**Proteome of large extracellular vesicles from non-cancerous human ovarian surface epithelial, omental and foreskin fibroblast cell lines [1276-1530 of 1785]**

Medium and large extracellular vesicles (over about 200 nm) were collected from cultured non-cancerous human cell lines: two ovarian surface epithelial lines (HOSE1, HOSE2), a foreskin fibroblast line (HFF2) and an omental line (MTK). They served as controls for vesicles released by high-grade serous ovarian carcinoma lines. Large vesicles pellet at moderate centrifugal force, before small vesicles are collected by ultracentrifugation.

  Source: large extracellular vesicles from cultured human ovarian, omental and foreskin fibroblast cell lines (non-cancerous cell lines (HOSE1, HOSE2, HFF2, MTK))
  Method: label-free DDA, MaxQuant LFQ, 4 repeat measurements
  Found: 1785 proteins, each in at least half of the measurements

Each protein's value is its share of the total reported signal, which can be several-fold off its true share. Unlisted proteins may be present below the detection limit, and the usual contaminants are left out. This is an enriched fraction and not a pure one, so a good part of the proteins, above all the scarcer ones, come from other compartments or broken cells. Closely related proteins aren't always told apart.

1276. Ubiquitin-conjugating enzyme E2 H (UBE2H) [P62256] | 41 ppm, found in 2 of 4
1277. Calcium/calmodulin-dependent protein kinase type II subunit delta (CAMK2D) [Q13557] | 40 ppm
1278. Phosphatidylinositol transfer protein alpha isoform (PITPNA) [Q00169] | 40 ppm, found in 2 of 4
1279. Cytoplasmic dynein 1 light intermediate chain 2 (DYNC1LI2) [O43237] | 40 ppm, found in 3 of 4
1280. Cytosolic acyl coenzyme A thioester hydrolase (ACOT7) [O00154] | 40 ppm, found in 2 of 4
1281. Signal recognition particle receptor subunit alpha (SRPRA) [P08240] | 40 ppm, found in 2 of 4
1282. Pre-mRNA-processing-splicing factor 8 (PRPF8) [Q6P2Q9] | 40 ppm, found in 3 of 4
1283. 14 kDa phosphohistidine phosphatase (PHPT1) [Q9NRX4] | 40 ppm, found in 3 of 4
1284. Protein tyrosine phosphatase type IVA 2 (PTP4A2) [Q12974] | 39 ppm, found in 2 of 4
1285. Ras-related protein Rab-3B (RAB3B) [P20337] | 39 ppm, found in 3 of 4
1286. Growth factor receptor-bound protein 2 (GRB2) [P62993] | 39 ppm, found in 2 of 4
1287. GTP-binding protein Rheb (RHEB) [Q15382] | 39 ppm, found in 3 of 4
1288. Sorting nexin-9 (SNX9) [Q9Y5X1] | 39 ppm, found in 3 of 4
1289. Plasma membrane ascorbate-dependent reductase CYBRD1 (CYBRD1) [Q53TN4] | 39 ppm, found in 3 of 4
1290. ELAV-like protein 1 (ELAVL1) [Q15717] | 39 ppm, found in 2 of 4
1291. Serine/threonine-protein kinase 24 (STK24) [Q9Y6E0] | 39 ppm, found in 2 of 4
1292. Intraflagellar transport protein 25 homolog (IFT25) [Q9Y547] | 39 ppm, found in 2 of 4
1293. Inhibin beta A chain (INHBA) [P08476] | 39 ppm, found in 2 of 4
1294. Valine--tRNA ligase (VARS1) [P26640] | 39 ppm, found in 3 of 4
1295. 3-ketoacyl-CoA thiolase, peroxisomal (ACAA1) [P09110] | 39 ppm, found in 3 of 4
1296. Erlin-1 (ERLIN1) [O75477] | 38 ppm, found in 3 of 4
1297. Cadherin-11 (CDH11) [P55287] | 38 ppm, found in 3 of 4
1298. NADH dehydrogenase [ubiquinone] 1 alpha subcomplex subunit 5 (NDUFA5) [Q16718] | 38 ppm, found in 3 of 4
1299. DnaJ homolog subfamily A member 2 (DNAJA2) [O60884] | 38 ppm, found in 3 of 4
1300. Receptor expression-enhancing protein 5 (REEP5) [Q00765] | 38 ppm, found in 2 of 4
1301. BRO1 domain-containing protein BROX (BROX) [Q5VW32] | 38 ppm, found in 2 of 4
1302. Endophilin-B1 (SH3GLB1) [Q9Y371] | 38 ppm, found in 3 of 4
1303. UMP-CMP kinase (CMPK1) [P30085] | 38 ppm
1304. COP9 signalosome complex subunit 8 (COPS8) [Q99627] | 38 ppm, found in 2 of 4
1305. Clathrin interactor 1 (CLINT1) [Q14677] | 37 ppm, found in 2 of 4
1306. Serine/threonine-protein phosphatase 2A activator (PTPA) [Q15257] | 37 ppm, found in 2 of 4
1307. Leukocyte elastase inhibitor (SERPINB1) [P30740] | 37 ppm, found in 3 of 4
1308. Stanniocalcin-1 (STC1) [P52823] | 37 ppm, found in 2 of 4
1309. Ubiquitin-conjugating enzyme E2 D3 (UBE2D3/UBE2D2) [P61077] | 37 ppm, found in 2 of 4
1310. NADPH--cytochrome P450 reductase (POR) [P16435] | 37 ppm, found in 3 of 4
1311. Inorganic pyrophosphatase (PPA1) [Q15181] | 37 ppm, found in 2 of 4
1312. Beta-centractin (ACTR1B) [P42025] | 36 ppm, found in 2 of 4
1313. Oxygen-dependent coproporphyrinogen-III oxidase, mitochondrial (CPOX) [P36551] | 36 ppm, found in 2 of 4
1314. COP9 signalosome complex subunit 1 (GPS1) [Q13098] | 36 ppm, found in 2 of 4
1315. Phenylalanine--tRNA ligase beta subunit (FARSB) [Q9NSD9] | 36 ppm, found in 2 of 4
1316. Serine/threonine-protein kinase PAK 2 (PAK2) [Q13177] | 36 ppm, found in 2 of 4
1317. 5'-3' exonuclease PLD3 (PLD3) [Q8IV08] | 36 ppm, found in 2 of 4
1318. Actin-related protein 10 (ACTR10) [Q9NZ32] | 36 ppm, found in 2 of 4
1319. EH domain-containing protein 1 (EHD1) [Q9H4M9] | 36 ppm, found in 3 of 4
1320. eIF5-mimic protein 2 (BZW1) [Q7L1Q6] | 36 ppm, found in 2 of 4
1321. Ubiquitin-like protein ISG15 (ISG15) [P05161] | 35 ppm, found in 2 of 4
1322. Splicing factor 3A subunit 2 (SF3A2) [Q15428] | 35 ppm, found in 2 of 4
1323. Deoxyribonuclease-2-alpha (DNASE2) [O00115] | 35 ppm, found in 2 of 4
1324. Interleukin-6 (IL6) [P05231] | 35 ppm, found in 2 of 4
1325. Protein lifeguard 3 (TMBIM1) [Q969X1] | 35 ppm, found in 2 of 4
1326. Transforming growth factor beta-1-induced transcript 1 protein (TGFB1I1) [O43294] | 35 ppm, found in 3 of 4
1327. Long-chain-fatty-acid--CoA ligase 4 (ACSL4) [O60488] | 35 ppm, found in 3 of 4
1328. Integrin beta-5 (ITGB5) [P18084] | 35 ppm
1329. Nuclear ubiquitous casein and cyclin-dependent kinase substrate 1 (NUCKS1) [Q9H1E3] | 35 ppm, found in 2 of 4
1330. Translation initiation factor eIF2B subunit alpha (EIF2B1) [Q14232] | 35 ppm, found in 2 of 4
1331. Nicastrin (NCSTN) [Q92542] | 35 ppm
1332. Transmembrane emp24 domain-containing protein 2 (TMED2) [Q15363] | 35 ppm, found in 2 of 4
1333. E3 ubiquitin/ISG15 ligase TRIM25 (TRIM25) [Q14258] | 34 ppm, found in 2 of 4
1334. MOB-like protein phocein (MOB4) [Q9Y3A3] | 34 ppm, found in 2 of 4
1335. Serine--tRNA ligase, cytoplasmic (SARS1) [P49591] | 34 ppm
1336. CUB domain-containing protein 1 (CDCP1) [Q9H5V8] | 34 ppm, found in 3 of 4
1337. Protein transport protein Sec24C (SEC24C) [P53992] | 34 ppm, found in 2 of 4
1338. Ras-related C3 botulinum toxin substrate 2 (RAC2) [P15153] | 34 ppm, found in 2 of 4
1339. Nuclear pore complex protein Nup93 (NUP93) [Q8N1F7] | 34 ppm, found in 3 of 4
1340. Protein transport protein Sec24D (SEC24D) [O94855] | 34 ppm, found in 2 of 4
1341. Actin-binding protein WASF2 (WASF2) [Q9Y6W5] | 34 ppm, found in 2 of 4
1342. DnaJ homolog subfamily B member 1 (DNAJB1) [P25685] | 34 ppm, found in 3 of 4
1343. Succinate--CoA ligase [GDP-forming] subunit beta, mitochondrial (SUCLG2) [Q96I99] | 34 ppm
1344. mRNA export factor RAE1 (RAE1) [P78406] | 34 ppm, found in 2 of 4
1345. SUMO-conjugating enzyme UBC9 (UBE2I) [P63279] | 33 ppm, found in 2 of 4
1346. Monoglyceride lipase (MGLL) [Q99685] | 33 ppm, found in 2 of 4
1347. Lymphocyte function-associated antigen 3 (CD58) [P19256] | 33 ppm, found in 2 of 4
1348. GTPase HRas (HRAS) [P01112] | 33 ppm, found in 2 of 4
1349. Sulfide:quinone oxidoreductase, mitochondrial (SQOR) [Q9Y6N5] | 33 ppm, found in 2 of 4
1350. ATP-binding cassette sub-family E member 1 (ABCE1) [P61221] | 33 ppm, found in 2 of 4
1351. Signal transducing adapter molecule 1 (STAM) [Q92783] | 33 ppm, found in 2 of 4
1352. Band 4.1-like protein 2 (EPB41L2) [O43491] | 33 ppm, found in 3 of 4
1353. Progranulin (GRN) [P28799] | 33 ppm, found in 2 of 4
1354. Septin-10 (SEPTIN10) [Q9P0V9] | 33 ppm, found in 2 of 4
1355. Ubiquitin carboxyl-terminal hydrolase 9X (USP9X) [Q93008] | 33 ppm, found in 2 of 4
1356. Glycerol-3-phosphate phosphatase (PGP) [A6NDG6] | 32 ppm, found in 2 of 4
1357. cAMP-dependent protein kinase catalytic subunit alpha (PRKACA) [P17612] | 32 ppm, found in 2 of 4
1358. Protein farnesyltransferase/geranylgeranyltransferase type-1 subunit alpha (FNTA) [P49354] | 32 ppm, found in 2 of 4
1359. Epidermal growth factor receptor substrate 15-like 1 (EPS15L1) [Q9UBC2] | 32 ppm, found in 2 of 4
1360. Protein SGT1 homolog (SUGT1) [Q9Y2Z0] | 32 ppm, found in 2 of 4
1361. Vacuolar protein sorting-associated protein 29 (VPS29) [Q9UBQ0] | 32 ppm, found in 2 of 4
1362. Pappalysin-1 (PAPPA) [Q13219] | 32 ppm, found in 2 of 4
1363. U6 snRNA-associated Sm-like protein LSm7 (LSM7) [Q9UK45] | 32 ppm, found in 2 of 4
1364. cAMP-dependent protein kinase type I-alpha regulatory subunit (PRKAR1A) [P10644] | 32 ppm
1365. Tetraspanin-9 (TSPAN9) [O75954] | 32 ppm, found in 2 of 4
1366. Neuronal calcium sensor 1 (NCS1) [P62166] | 31 ppm, found in 2 of 4
1367. ADP-ribosylation factor 6 (ARF6) [P62330] | 31 ppm, found in 2 of 4
1368. Importin subunit alpha-4 (KPNA3) [O00505] | 31 ppm, found in 2 of 4
1369. Argininosuccinate lyase (ASL) [P04424] | 31 ppm, found in 2 of 4
1370. Pseudouridine-5'-phosphatase (PUDP) [Q08623] | 31 ppm, found in 2 of 4
1371. Syntaxin-3 (STX3) [Q13277] | 31 ppm, found in 2 of 4
1372. Complement C1r subcomponent (C1R) [P00736] | 31 ppm, found in 2 of 4
1373. Acyl-coenzyme A diphosphatase NUDT19 (NUDT19) [A8MXV4] | 31 ppm, found in 2 of 4
1374. Alpha-N-acetylglucosaminidase (NAGLU) [P54802] | 31 ppm, found in 3 of 4
1375. Ras-related protein Rap-2c (RAP2C) [Q9Y3L5] | 31 ppm
1376. Ganglioside GM2 activator (GM2A) [P17900] | 30 ppm, found in 3 of 4
1377. Microsomal glutathione S-transferase 1 (MGST1) [P10620] | 30 ppm, found in 2 of 4
1378. Tubulin gamma-1 chain (TUBG1/TUBG2) [P23258] | 30 ppm, found in 2 of 4
1379. Importin-9 (IPO9) [Q96P70] | 30 ppm, found in 2 of 4
1380. Adenylosuccinate lyase (ADSL) [P30566] | 30 ppm, found in 2 of 4
1381. Ribonucleoside-diphosphate reductase subunit M2 (RRM2) [P31350] | 30 ppm, found in 2 of 4
1382. Eukaryotic peptide chain release factor GTP-binding subunit ERF3A (GSPT1) [P15170] | 30 ppm, found in 2 of 4
1383. Bcl-2-associated transcription factor 1 (BCLAF1) [Q9NYF8] | 30 ppm, found in 2 of 4
1384. Ras-related protein Rap-1A (RAP1A) [P62834] | 30 ppm, found in 2 of 4
1385. Insulin-like growth factor 2 mRNA-binding protein 2 (IGF2BP2) [Q9Y6M1] | 29 ppm, found in 2 of 4
1386. Switch-associated protein 70 (SWAP70) [Q9UH65] | 29 ppm, found in 2 of 4
1387. RNA-binding protein EWS (EWSR1) [Q01844] | 29 ppm, found in 2 of 4
1388. DNA repair nuclease/redox regulator APEX1 (APEX1) [P27695] | 29 ppm
1389. Phosphoglucomutase-1 (PGM1) [P36871] | 29 ppm
1390. CB1 cannabinoid receptor-interacting protein 1 (CNRIP1) [Q96F85] | 29 ppm, found in 2 of 4
1391. Protein O-glucosyltransferase 2 (POGLUT2) [Q6UW63] | 29 ppm, found in 2 of 4
1392. THUMP domain-containing protein 1 (THUMPD1) [Q9NXG2] | 29 ppm, found in 2 of 4
1393. Transcription intermediary factor 1-beta (TRIM28) [Q13263] | 29 ppm
1394. V-type proton ATPase subunit G 1 (ATP6V1G1) [O75348] | 29 ppm, found in 2 of 4
1395. BH3-interacting domain death agonist (BID) [P55957] | 28 ppm, found in 3 of 4
1396. Splicing factor 1 (SF1) [Q15637] | 28 ppm, found in 2 of 4
1397. STE20-like serine/threonine-protein kinase (SLK) [Q9H2G2] | 28 ppm, found in 2 of 4
1398. Glutathione peroxidase 1 (GPX1) [P07203] | 28 ppm, found in 2 of 4
1399. Protein bicaudal D homolog 2 (BICD2) [Q8TD16] | 28 ppm, found in 2 of 4
1400. Peflin (PEF1) [Q9UBV8] | 28 ppm, found in 2 of 4
1401. Glutathione S-transferase Mu 1 (GSTM1/GSTM4) [P09488] | 28 ppm, found in 3 of 4
1402. Bifunctional methylenetetrahydrofolate dehydrogenase/cyclohydrolase, mitochondrial (MTHFD2) [P13995] | 28 ppm, found in 2 of 4
1403. Tumor protein D54 (TPD52L2) [O43399] | 28 ppm
1404. Acyl-coenzyme A thioesterase 13 (ACOT13) [Q9NPJ3] | 28 ppm, found in 2 of 4
1405. Desmoglein-2 (DSG2) [Q14126] | 28 ppm, found in 2 of 4
1406. Translocon-associated protein subunit delta (SSR4) [P51571] | 28 ppm, found in 2 of 4
1407. Prefoldin subunit 6 (PFDN6) [O15212] | 28 ppm, found in 2 of 4
1408. ADP-ribosyl cyclase/cyclic ADP-ribose hydrolase 2 (BST1) [Q10588] | 28 ppm, found in 3 of 4
1409. Spermine synthase (SMS) [P52788] | 27 ppm, found in 2 of 4
1410. Pyridoxal kinase (PDXK) [O00764] | 27 ppm
1411. Axin interactor, dorsalization-associated protein (AIDA) [Q96BJ3] | 27 ppm, found in 2 of 4
1412. Lipoma-preferred partner (LPP) [Q93052] | 27 ppm, found in 2 of 4
1413. Selenide, water dikinase 1 (SEPHS1) [P49903] | 27 ppm, found in 2 of 4
1414. COP9 signalosome complex subunit 6 (COPS6) [Q7L5N1] | 27 ppm, found in 2 of 4
1415. Mitochondrial import receptor subunit TOM70 (TOMM70) [O94826] | 27 ppm, found in 3 of 4
1416. PDZ and LIM domain protein 1 (PDLIM1) [O00151] | 27 ppm
1417. DnaJ homolog subfamily C member 9 (DNAJC9) [Q8WXX5] | 27 ppm, found in 2 of 4
1418. Cytochrome c1, heme protein, mitochondrial (CYC1) [P08574] | 27 ppm, found in 2 of 4
1419. Signal peptidase complex subunit 3 (SPCS3) [P61009] | 27 ppm, found in 2 of 4
1420. Isocitrate dehydrogenase [NAD] subunit alpha, mitochondrial (IDH3A) [P50213] | 26 ppm, found in 3 of 4
1421. Solute carrier family 35 member F6 (SLC35F6) [Q8N357] | 26 ppm, found in 3 of 4
1422. F-box-like/WD repeat-containing protein TBL1XR1 (TBL1XR1) [Q9BZK7] | 26 ppm, found in 2 of 4
1423. Damage-control phosphatase ARMT1 (ARMT1) [Q9H993] | 26 ppm, found in 2 of 4
1424. ELKS/Rab6-interacting/CAST family member 1 (ERC1) [Q8IUD2] | 26 ppm, found in 2 of 4
1425. Thyrotropin-releasing hormone-degrading ectoenzyme (TRHDE) [Q9UKU6] | 26 ppm, found in 2 of 4
1426. ATP-dependent DNA helicase Q1 (RECQL) [P46063] | 26 ppm, found in 2 of 4
1427. Phosducin-like protein 3 (PDCL3) [Q9H2J4] | 26 ppm, found in 2 of 4
1428. Palmitoyl-protein thioesterase ABHD10, mitochondrial (ABHD10) [Q9NUJ1] | 26 ppm, found in 2 of 4
1429. Neurolysin, mitochondrial (NLN) [Q9BYT8] | 26 ppm, found in 2 of 4
1430. Gamma-adducin (ADD3) [Q9UEY8] | 26 ppm, found in 2 of 4
1431. Transcription elongation factor SPT5 (SUPT5H) [O00267] | 26 ppm, found in 2 of 4
1432. Tumor susceptibility gene 101 protein (TSG101) [Q99816] | 26 ppm, found in 3 of 4
1433. Retinoic acid receptor responder protein 2 (RARRES2) [Q99969] | 26 ppm, found in 2 of 4
1434. Nucleolar and coiled-body phosphoprotein 1 (NOLC1) [Q14978] | 26 ppm, found in 3 of 4
1435. ATP-dependent RNA helicase DDX42 (DDX42) [Q86XP3] | 26 ppm, found in 2 of 4
1436. Calcyclin-binding protein (CACYBP) [Q9HB71] | 26 ppm, found in 3 of 4
1437. DCC-interacting protein 13-beta (APPL2) [Q8NEU8] | 26 ppm, found in 2 of 4
1438. rRNA 2'-O-methyltransferase fibrillarin (FBL) [P22087] | 26 ppm, found in 2 of 4
1439. Isochorismatase domain-containing protein 2 (ISOC2) [Q96AB3] | 25 ppm, found in 2 of 4
1440. Galectin-3 (LGALS3) [P17931] | 25 ppm, found in 2 of 4
1441. GMP reductase 2 (GMPR2) [Q9P2T1] | 25 ppm, found in 2 of 4
1442. Histone acetyltransferase type B catalytic subunit (HAT1) [O14929] | 25 ppm, found in 2 of 4
1443. Apoptosis-associated speck-like protein containing a CARD (PYCARD) [Q9ULZ3] | 25 ppm, found in 2 of 4
1444. Biliverdin reductase A (BLVRA) [P53004] | 25 ppm, found in 2 of 4
1445. Oxysterol-binding protein 1 (OSBP) [P22059] | 25 ppm, found in 2 of 4
1446. Heat shock factor-binding protein 1 (HSBP1) [O75506] | 25 ppm, found in 2 of 4
1447. Xaa-Pro aminopeptidase 1 (XPNPEP1) [Q9NQW7] | 25 ppm, found in 3 of 4
1448. AMP deaminase 2 (AMPD2) [Q01433] | 25 ppm, found in 2 of 4
1449. Nardilysin (NRDC) [O43847] | 25 ppm, found in 2 of 4
1450. Eukaryotic translation initiation factor 5B (EIF5B) [O60841] | 25 ppm, found in 2 of 4
1451. Annexin A11 (ANXA11) [P50995] | 25 ppm
1452. Protein wntless homolog (WLS) [Q5T9L3] | 25 ppm, found in 2 of 4
1453. Ras-related protein Rab-5A (RAB5A) [P20339] | 25 ppm, found in 2 of 4
1454. Intraflagellar transport protein 27 homolog (IFT27) [Q9BW83] | 25 ppm, found in 2 of 4
1455. Leucine-rich repeats and immunoglobulin-like domains protein 1 (LRIG1) [Q96JA1] | 24 ppm, found in 2 of 4
1456. Adenosine 5'-monophosphoramidase HINT2 (HINT2) [Q9BX68] | 24 ppm, found in 2 of 4
1457. Glycolipid transfer protein (GLTP) [Q9NZD2] | 24 ppm, found in 2 of 4
1458. Serine/threonine-protein phosphatase PGAM5, mitochondrial (PGAM5) [Q96HS1] | 24 ppm, found in 2 of 4
1459. Guanine nucleotide-binding protein subunit alpha-13 (GNA13) [Q14344] | 24 ppm, found in 3 of 4
1460. Ubiquitin-like protein NEDD8 (NEDD8) [Q15843] | 24 ppm, found in 2 of 4
1461. Rho GTPase-activating protein 18 (ARHGAP18) [Q8N392] | 24 ppm, found in 2 of 4
1462. C-Jun-amino-terminal kinase-interacting protein 4 (SPAG9) [O60271] | 24 ppm, found in 2 of 4
1463. DNA replication licensing factor MCM4 (MCM4) [P33991] | 24 ppm, found in 2 of 4
1464. Peptidyl-prolyl cis-trans isomerase FKBP4 (FKBP4) [Q02790] | 24 ppm, found in 2 of 4
1465. Porphobilinogen deaminase (HMBS) [P08397] | 24 ppm, found in 2 of 4
1466. Ras-related protein Rab-8B (RAB8B) [Q92930] | 24 ppm, found in 2 of 4
1467. Enolase-phosphatase E1 (ENOPH1) [Q9UHY7] | 24 ppm, found in 2 of 4
1468. Nuclear mitotic apparatus protein 1 (NUMA1) [Q14980] | 23 ppm
1469. Density-regulated protein (DENR) [O43583] | 23 ppm, found in 2 of 4
1470. Delta-1-pyrroline-5-carboxylate synthase (ALDH18A1) [P54886] | 23 ppm, found in 2 of 4
1471. 5'-3' exoribonuclease 2 (XRN2) [Q9H0D6] | 23 ppm, found in 2 of 4
1472. Glycogen phosphorylase, liver form (PYGL) [P06737] | 23 ppm, found in 3 of 4
1473. Electrogenic sodium bicarbonate cotransporter 1 (SLC4A4) [Q9Y6R1] | 23 ppm, found in 2 of 4
1474. Constitutive coactivator of PPAR-gamma-like protein 1 (FAM120A) [Q9NZB2] | 23 ppm, found in 2 of 4
1475. Dihydrolipoyllysine-residue acetyltransferase component of pyruvate dehydrogenase complex, mitochondrial (DLAT) [P10515] | 23 ppm, found in 2 of 4
1476. Golgi-associated plant pathogenesis-related protein 1 (GLIPR2) [Q9H4G4] | 23 ppm, found in 2 of 4
1477. Lysosomal acid phosphatase (ACP2) [P11117] | 23 ppm, found in 3 of 4
1478. Protein PBDC1 (PBDC1) [Q9BVG4] | 23 ppm, found in 2 of 4
1479. Glutathione S-transferase kappa 1 (GSTK1) [Q9Y2Q3] | 22 ppm, found in 2 of 4
1480. Importin subunit alpha-7 (KPNA6/KPNA5) [O60684] | 22 ppm, found in 2 of 4
1481. Teneurin-4 (TENM4) [Q6N022] | 22 ppm, found in 2 of 4
1482. Stanniocalcin-2 (STC2) [O76061] | 22 ppm, found in 2 of 4
1483. Collagen alpha-2(V) chain (COL5A2) [P05997] | 22 ppm, found in 2 of 4
1484. ATPase GET3 (GET3) [O43681] | 22 ppm, found in 2 of 4
1485. Migration and invasion enhancer 1 (MIEN1) [Q9BRT3] | 22 ppm, found in 2 of 4
1486. Ribulose-phosphate 3-epimerase (RPE) [Q96AT9] | 22 ppm, found in 2 of 4
1487. CCHC-type zinc finger nucleic acid binding protein (CNBP) [P62633] | 22 ppm, found in 2 of 4
1488. CAAX prenyl protease 1 homolog (ZMPSTE24) [O75844] | 22 ppm, found in 3 of 4
1489. Hydroxyacylglutathione hydrolase, mitochondrial (HAGH) [Q16775] | 22 ppm, found in 2 of 4
1490. Gigaxonin (GAN) [Q9H2C0] | 22 ppm, found in 2 of 4
1491. Leupaxin (LPXN) [O60711] | 22 ppm, found in 2 of 4
1492. Charged multivesicular body protein 6 (CHMP6) [Q96FZ7] | 22 ppm, found in 2 of 4
1493. Mitotic checkpoint protein BUB3 (BUB3) [O43684] | 22 ppm, found in 2 of 4
1494. Methylosome protein WDR77 (WDR77) [Q9BQA1] | 21 ppm, found in 2 of 4
1495. Ras-related protein Rab-13 (RAB13) [P51153] | 21 ppm, found in 2 of 4
1496. Sodium-coupled neutral amino acid symporter 1 (SLC38A1) [Q9H2H9] | 21 ppm, found in 2 of 4
1497. Syntaxin-binding protein 1 (STXBP1) [P61764] | 21 ppm, found in 2 of 4
1498. CDGSH iron-sulfur domain-containing protein 2 (CISD2) [Q8N5K1] | 21 ppm, found in 2 of 4
1499. Vacuolar protein sorting-associated protein 4B (VPS4B) [O75351] | 21 ppm, found in 2 of 4
1500. Aldo-keto reductase family 1 member C1 (AKR1C1) [Q04828] | 21 ppm
1501. Chronophin (PDXP) [Q96GD0] | 21 ppm, found in 2 of 4
1502. Eukaryotic translation initiation factor 4B (EIF4B) [P23588] | 21 ppm, found in 2 of 4
1503. Chromobox protein homolog 3 (CBX3) [Q13185] | 21 ppm, found in 2 of 4
1504. BTB/POZ domain-containing protein KCTD12 (KCTD12) [Q96CX2] | 21 ppm, found in 2 of 4
1505. Gasdermin-E (GSDME) [O60443] | 21 ppm, found in 2 of 4
1506. Interferon-induced 35 kDa protein (IFI35) [P80217] | 20 ppm, found in 2 of 4
1507. Nucleolar protein 58 (NOP58) [Q9Y2X3] | 20 ppm, found in 2 of 4
1508. AP-3 complex subunit beta-1 (AP3B1) [O00203] | 20 ppm, found in 2 of 4
1509. Eukaryotic translation initiation factor 5 (EIF5) [P55010] | 20 ppm, found in 2 of 4
1510. Proteasome inhibitor PI31 subunit (PSMF1) [Q92530] | 20 ppm, found in 2 of 4
1511. Very-long-chain 3-oxoacyl-CoA reductase (HSD17B12) [Q53GQ0] | 20 ppm, found in 2 of 4
1512. Microtubule-associated protein 4 (MAP4) [P27816] | 20 ppm
1513. Protein O-glucosyltransferase 1 (POGLUT1) [Q8NBL1] | 20 ppm, found in 2 of 4
1514. Ribosome biogenesis protein WDR12 (WDR12) [Q9GZL7] | 20 ppm, found in 2 of 4
1515. Cytoplasmic FMR1-interacting protein 1 (CYFIP1) [Q7L576] | 20 ppm
1516. Proton-coupled zinc antiporter SLC30A1 (SLC30A1) [Q9Y6M5] | 20 ppm, found in 3 of 4
1517. Malectin (MLEC) [Q14165] | 20 ppm, found in 2 of 4
1518. Mannose-1-phosphate guanylyltransferase catalytic subunit beta (GMPPB) [Q9Y5P6] | 20 ppm, found in 2 of 4
1519. YTH domain-containing family protein 3 (YTHDF3) [Q7Z739] | 20 ppm, found in 2 of 4
1520. Cyclin-dependent kinase 1 (CDK1) [P06493] | 20 ppm, found in 2 of 4
1521. Serine/threonine-protein phosphatase 2A 56 kDa regulatory subunit delta isoform (PPP2R5D) [Q14738] | 20 ppm, found in 2 of 4
1522. DNA topoisomerase 1 (TOP1) [P11387] | 20 ppm, found in 3 of 4
1523. Myosin phosphatase Rho-interacting protein (MPRIP) [Q6WCQ1] | 20 ppm, found in 2 of 4
1524. Ubiquitin carboxyl-terminal hydrolase 14 (USP14) [P54578] | 19 ppm, found in 2 of 4
1525. Insulin-like growth factor 2 mRNA-binding protein 3 (IGF2BP3) [O00425] | 19 ppm, found in 2 of 4
1526. Drebrin-like protein (DBNL) [Q9UJU6] | 19 ppm, found in 2 of 4
1527. FERM, ARHGEF and pleckstrin domain-containing protein 1 (FARP1) [Q9Y4F1] | 19 ppm, found in 3 of 4
1528. TIP41-like protein (TIPRL) [O75663] | 19 ppm, found in 2 of 4
1529. Collagen alpha-1(XV) chain (COL15A1) [P39059] | 19 ppm, found in 2 of 4
1530. Cytosolic purine 5'-nucleotidase (NT5C2) [P49902] | 19 ppm, found in 2 of 4